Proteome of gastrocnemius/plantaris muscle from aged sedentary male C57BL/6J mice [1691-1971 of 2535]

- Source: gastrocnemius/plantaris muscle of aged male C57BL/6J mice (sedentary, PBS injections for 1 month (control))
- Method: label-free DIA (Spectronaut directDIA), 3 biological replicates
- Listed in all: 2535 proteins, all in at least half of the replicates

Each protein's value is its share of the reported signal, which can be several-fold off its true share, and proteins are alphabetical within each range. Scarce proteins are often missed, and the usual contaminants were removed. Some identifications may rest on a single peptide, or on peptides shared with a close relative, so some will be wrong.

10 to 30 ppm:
- Ablim2
- Acsl6
- Acss2
- Actr1b
- Adhfe1
- Ago2
- Akap1
- Aldh16a1
- Aldh7a1
- Alpk3
- Amy1
- Anp32a
- Anp32e
- Anpep
- Ap2a2
- Apex1
- Appl1
- Arf4
- Arpc5
- Arpp19
- Asb15
- Asl
- Atl3
- Atp6v1e1
- Atp6v1g1
- B2m
- Bcl2l13
- Bpnt1
- C2cd2
- Cap1
- Cbr3
- Ccdc43
- Ccdc51
- Cd151
- Cenpv
- Chmp2a
- Cilp2
- Clcn1
- Clic4
- Cmas
- Cnp
- Col6a6
- Comtd1
- Coq3
- Cpne1
- Cpne2
- Cpox
- Ctsc
- Ctsl
- Cul1
- Cutc
- Cygb
- Cyth1
- Dcaf8
- Dctn4
- Ddx5
- Diaph1
- Dusp28
- Dync1li2
- Ecsit
- Edf1
- Eif2b1
- Eif2s3x
- Eif3a
- Eif3h
- Eif3i
- Eif4h
- Emd
- Enoph1
- Entpd1
- Epb41
- Erap1
- Erp29
- Esyt2
- Etfrf1
- F2
- Fbln5
- Fdx2
- Fitm2
- Fkbp4
- Fn3k
- Fnta
- Fscn1
- Fubp1
- Gabarapl2
- Gls
- Gpcpd1
- Gpt2
- Gsk3a
- H2ac21
- H2bc21
- H3c2
- Hdlbp
- Hif1an
- Hmox2
- Hnrnpl
- Hook3
- Hrg
- Hsd17b11
- Ilk
- Impdh2
- Iqgap1
- Irgm1
- Isca1
- Itih1
- Itih3
- Jup
- Kgd4
- Kif1b
- Kif5b
- Kpnb1
- Lama4
- Lamp2
- Lemd2
- Lgalsl
- Limch1
- Lims1
- Lman2l
- Lmod3
- Lnpep
- Map7d1
- Mapkapk2
- Marchf5
- Marcks
- Mecp2
- Mfap5
- Mff
- Mfn1
- Mlf1
- Mob1b/Mob1a
- Mrpl12
- Mrpl14
- Mrpl17
- Mrpl43
- Mrpl45
- Mrpl50
- Mrps15
- Mrps34
- Mybbp1a
- Myorg
- Naa25
- Naga
- Naprt
- Ncln
- Nfic
- Ngly1
- Nol3
- Nomo1
- Nudcd2
- Nudt7
- Osbpl1a
- Ostf1
- Otud6b
- Oxsm
- P03987 – Ig gamma-3 chain C region
- Pals2
- Parvb
- Perm1
- Picalm
- Pitrm1
- Plin3
- Pnp
- Pnpo
- Ppm1a
- Ppme1
- Ppp1cc
- Ppp2r5e
- Ppp6r3
- Pptc7
- Prkcb
- Prorsd1
- Prpf19
- Psmb7
- Ptges3l
- Q8WUR0 – Protein C19orf12 homolog
- QNG1
- Rab14
- Rab1b
- Rab5b
- Rab6a
- Rabggtb
- Rap1gds1
- Rbm24/Rbm38
- Rcn2
- Reep1
- Retreg1
- Rexo2
- Rnf170
- Rnpep
- Rpia
- Rps27
- Rps6kb2
- Rraga
- RtcA
- Ruvbl1
- S100a1
- Sarnp
- Sec61a1
- Sema3c
- Serhl
- Sfpq
- Sh3glb1
- Snrpb/Snrpn
- Snrpd1
- Snrpd2
- Snrpg
- Sod3
- Sri
- Srpra
- Ssb
- Ssbp1
- Ssr4
- Stoml2
- Sts
- Stxbp3
- Svil
- Synj2bp
- Tardbp
- Thy1
- Timm44
- Tmed1
- Tmem201
- Tmem43
- Tmem69
- Tmx1
- Tnpo1
- Tomm34
- Tomm70
- Tor1aip1
- Tor1b
- Tsfm
- Tspo
- Txndc5
- Ube2i
- Ube3a
- Ubqln2
- Ubr4
- Ufsp2
- Uqcc2
- Uqcr11
- Usp15
- Vbp1
- Vps26b
- Vps36
- Wipi1
- Xdh
- Xpnpep1
- Zmpste24

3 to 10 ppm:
- Abat
- Ace
- Arih1
- Arl3
- Cds2
- Chp1
- Cnep1r1
- Coa7
- Csrp3
- Dcakd
- Dcun1d1
- Dffa
- Echdc1
- Eif4a3
- Ivns1abp
- Lama5
- Lpl
- Mgll
- Mrpl39
- Pdcl3
- Ppm1f
- Psme2
- Ptcd3
- Ptp4a2/Ptp4a1
- Rbbp7
- Rps15
- Serping1
- Sorbs1
- Spag9
- Tbc1d17
- Tsg101
- Ublcp1
- Uqcc1